# Probable pyruvate-flavodoxin oxidoreductase (ydbK) in Escherichia coli

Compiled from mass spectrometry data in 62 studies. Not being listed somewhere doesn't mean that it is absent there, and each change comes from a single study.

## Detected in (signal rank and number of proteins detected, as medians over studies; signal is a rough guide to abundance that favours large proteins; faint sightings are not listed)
  cultured cells (Escherichia coli with Escherichia virus T7)  rank 390 of 2700 (1 study)
  cultured cells (Escherichia coli with Piromyces finnis)  rank 610 of 1600 (1 study)
  cultured cells  rank 680 of 1800 (51 studies, middle half 440 to 880)
  biofilm  rank 870 of 2100 (2 studies, 840 to 890)
  cultured cells (Escherichia coli with Escherichia phage hildybeyeler)  rank 1000 of 2400 (1 study)
  cultured cells (Escherichia coli with Eggerthella lenta)  rank 760 of 1300 (1 study)

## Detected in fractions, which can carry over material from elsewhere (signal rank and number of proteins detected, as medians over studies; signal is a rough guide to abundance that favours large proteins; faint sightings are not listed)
  cultured cells, membrane vesicles, gradient fraction 11  rank 260 of 1900 (1 study)
  cultured cells, membrane vesicles, gradient fraction 10  rank 210 of 1100 (1 study)
  cultured cells, membrane vesicles  rank 250 of 1500 (1 study)
  cultured cells, membrane vesicles, gradient fraction 8  rank 290 of 2000 (1 study)
  cultured cells, membrane vesicles, gradient fraction 7  rank 370 of 2000 (1 study)
  cultured cells, soluble high molecular weight fraction  rank 380 of 1800 (1 study)
  cultured cells, membranes  rank 450 of 2000 (1 study)
  cultured cells, membrane vesicles, gradient fraction 6  rank 460 of 2000 (1 study)
  cultured cells, membrane vesicles, gradient fraction 5  rank 570 of 2000 (1 study)

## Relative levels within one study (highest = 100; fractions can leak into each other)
  fractions of cultured cells: membrane vesicles, gradient fraction 8 100, membrane vesicles 98, membrane vesicles, gradient fraction 11 97, membrane vesicles, gradient fraction 10 84, down to membrane vesicles, gradient fraction 3 44

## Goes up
  CP4-57 prophage deletion vs wild type, mid-log in LB [Escherichia coli BW25113 cultures]: 2.2x (n=3)
  ssrA deletion vs wild type, mid-log in LB [Escherichia coli BW25113 cultures]: 2.1x (n=3)
  CP4-57 prophage deletion vs wild type, both with pMW118 vector [Escherichia coli BW25113 cultures carrying the pMW118 vector]: 2.2x (n=3)
  ssrA deletion vs wild type, both with pMW118 vector [Escherichia coli BW25113 cultures carrying the pMW118 vector]: 2x (n=3); this study has 2 more such comparisons
  fur ryhB double deletion vs wild type, aerobic growth [uropathogenic Escherichia coli CFT073 cells grown in MOPS glucose minimal medium]: 3.1x (n=3)
  fur ryhB double deletion vs wild type, aerobic growth [Escherichia coli K-12 MG1655 cells grown in MOPS glucose minimal medium]: 2.1x (n=3)
  exponential phase vs lag phase [Escherichia coli K-12 DH5α cells grown in M9LB medium]: 1.7x (n=3)
  exponential phase vs lag phase [OOPS interphase (protein-RNA adducts) from UV-cross-linked Escherichia coli K-12 DH5α cells grown in M9LB medium]: 1.7x (n=3)
  nitroxoline-resistant mutant M1 vs wild type [Escherichia coli ATCC 25922 grown to early stationary phase in Mueller-Hinton broth]: 5.1x (n=4)
  nitroxoline-resistant mutant M7 vs wild type [Escherichia coli ATCC 25922 grown to early stationary phase in Mueller-Hinton broth]: 2.1x (n=4)
  nitroxoline-resistant mutant M10 vs wild type [Escherichia coli ATCC 25922 grown to early stationary phase in Mueller-Hinton broth]: 2.6x (n=4)
  lon E240K suppressor vs rnpA49 parent, both at 30 C [Escherichia coli K-12 MG1655 cultures]: 1.8x (n=2)
  lon E240K suppressor vs rnpA49 parent, both at 40 C [Escherichia coli K-12 MG1655 cultures]: 1.5x (n=2)
  corramycin (0.125x MIC) vs DMSO [Escherichia coli ATCC 25922 cells grown in LB to early stationary phase]: 1.8x (n=4)
  K4M* strain vs K4e parental strain, during mevalonate production [engineered formatotrophic Escherichia coli K4 strains carrying the mevalonate pathway plasmid]: 1.5x (n=4)
  evolved K4Me2 vs K4e parental strain, during mevalonate production [engineered formatotrophic Escherichia coli K4 strains carrying the mevalonate pathway plasmid]: 2.2x (n=4)
  glucose plus casamino acids vs glucose only, argR deletion [Escherichia coli BW25113 cells grown in M9 minimal medium]: 1.5x (n=3)
  glucose plus casamino acids vs glucose only, strain LY177 [Escherichia coli cells grown in M9 minimal medium]: 2.1x (n=3)

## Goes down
  periplasmic hGH production (DsbA signal peptide) vs empty vector [Escherichia coli W3110 Δrha cells carrying a rhamnose-inducible expression vector, grown in LB]: quantified only in empty vector (n=3)
  fur deletion vs wild type, anaerobic growth [uropathogenic Escherichia coli CFT073 cells grown in MOPS glucose minimal medium]: 1.9x (n=3)
  fur deletion vs wild type, anaerobic growth [Escherichia coli K-12 MG1655 cells grown in MOPS glucose minimal medium]: 2.5x (n=3)
  fur deletion vs wild type, aerobic growth [Escherichia coli K-12 MG1655 cells grown in MOPS glucose minimal medium]: 2.5x (n=3)
  20S particles vs 30S particles, both in rneΔMTS strain [20S particles from sucrose gradients of Escherichia coli K-12 cells vs 30S ribosomal particles from sucrose gradients of Escherichia coli K-12 cells]: 2.2x (n=3)
  early stationary phase vs exponential phase [Escherichia coli K-12 DH5α cells grown in M9LB medium]: 1.3x (n=3)
  early stationary phase vs exponential phase [OOPS interphase (protein-RNA adducts) from UV-cross-linked Escherichia coli K-12 DH5α cells grown in M9LB medium]: 1.4x (n=3)
  sdsR deletion vs wild type [Escherichia coli K-12 MG1655 cells grown in Gutnick minimal medium and nitrogen-starved for 24 h]: 1.3x (n=3)
  hfq deletion vs wild type [Escherichia coli K-12 MG1655 cells grown in Gutnick minimal medium and nitrogen-starved for 24 h]: 1.4x (n=3)
  2,2'-dipyridyl (iron chelation) vs no chelator, in tusA deletion [Escherichia coli BW25113 cells grown anaerobically in LB with nitrate]: 2.2x (n=3)
  evolved K4Me2 vs K4e parental strain [engineered formatotrophic Escherichia coli K4 strains]: 1.8x (n=3)
  strain LY177 vs strain BW25113, both in glucose [Escherichia coli cells grown in M9 minimal medium]: 1.8x (n=3)
  Resc4 expression vs natural metC expression [soluble fraction of E. coli delta metC cells grown in minimal medium to stationary phase]: 1.8x (n=3)

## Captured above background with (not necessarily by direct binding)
  probe 1 (100 µM) vs DMSO [Escherichia coli cultures labelled with lipoic acid probe and enriched on avidin beads]: 2.3x (n=4)
  phosphohistidine analog probe pull-down vs methyl control probe pull-down [photoaffinity probe streptavidin pull-downs from Escherichia coli K-12 lysate]: 19x (n=3)